## Ankrd34b Ankyrin repeat domain-containing protein 34B, Mus musculus

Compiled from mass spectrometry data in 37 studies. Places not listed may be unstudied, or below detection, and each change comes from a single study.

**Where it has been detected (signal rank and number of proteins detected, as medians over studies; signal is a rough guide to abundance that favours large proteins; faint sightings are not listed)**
* striatum | rank 3600 of 7200 (4 studies, 3100 to 4900)
* hypothalamus | rank 3600 of 6700 (4 studies, 1900 to 3700)
* pancreatic islets | rank 3500 of 5500 (1 study)
* thalamus | rank 4500 of 8800 (1 study)
* midbrain | rank 3500 of 5100 (1 study)
* brain | rank 4200 of 7200 (10 studies, middle half 3800 to 4600)
* cerebral cortex | rank 4700 of 7600 (2 studies, 4300 to 5100)
* hippocampus | rank 4600 of 7300 (7 studies, 3800 to 5600)
* cortical neurons | rank 5400 of 8600 (1 study)
* liver | rank 6200 of 11000 (1 study)
* kidney | rank 6400 of 11000 (1 study)

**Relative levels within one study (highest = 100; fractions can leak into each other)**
* brain 100, liver 37, kidney 33
* tectum 100, striatum 78, septum 67, olfactory bulb 50, down to cerebellum 38

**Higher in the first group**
* 4 weeks vs 1 week of age [brain of C57BL/6J mice]: 1.8× (n=9)
* bleomycin (21 days) vs PBS, in wild type [lung of adult C57BL/6J mice]: 1.5× (n=3)

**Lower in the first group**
* Adh5 knockout vs wild type, both bleomycin-treated [lung of adult C57BL/6J mice]: 1.5× (n=3)

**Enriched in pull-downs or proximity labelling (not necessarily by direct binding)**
* anti-IgLON5 antibody-induced IgLON5 cluster proximity labeling vs control IgG labeling [primary hippocampal neurons from wild-type neonatal mice cultured to DIV12, biotinylated by antibody-guided proximity labeling]: 2.5× (n=4)
* APEX2 labeling vs APEX2-negative control [streptavidin pull-downs from medial forebrain bundle of adult mice with APEX2 expressed in dopaminergic neurons]: quantified only in MFB APEX2 (n=4)
* PSD-targeted TurboID vs no TurboID [streptavidin pull-downs from somatosensory cortex of Sim1-Cre mice (layer 5 PT neurons)]: quantified only in Sim1 PSD (n=2)
* APEX2 labeling vs APEX2-negative control [streptavidin pull-downs from striatum of adult mice with APEX2 expressed in dopaminergic neurons]: quantified only in Str APEX2 (n=4)
* Anxa1-Cre APEX2 pull-down vs Cre-negative control, Lrrk2 G2019S vehicle [streptavidin pull-downs of APEX2-biotinylated proteins from the striatum of adult mice with Anxa1-Cre-targeted dopamine axons]: 16× (n=3)
* Anxa1-Cre APEX2 pull-down vs Cre-negative control, Lrrk2 G2019S vehicle [streptavidin pull-downs of APEX2-biotinylated proteins from the substantia nigra pars compacta of adult mice with Anxa1-Cre-targeted dopamine neurons]: quantified only in G2019S vehicle (n=3)
* APEX2 labeling vs APEX2-negative control [streptavidin pull-downs from ventral midbrain of adult mice with APEX2 expressed in dopaminergic neurons]: quantified only in VM APEX2 (n=4)

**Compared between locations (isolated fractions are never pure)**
* kidney vs brain [Mus musculus]: 3× lower (n=2)
* liver vs brain [Mus musculus]: 2.7× lower (n=2)

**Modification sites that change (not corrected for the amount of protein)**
* S496 phosphorylation (Q3UUF8): P301S (PS19) tauopathy model vs wild type [brain (anterior left hemisphere) of mice]: 1.6× higher (n=4)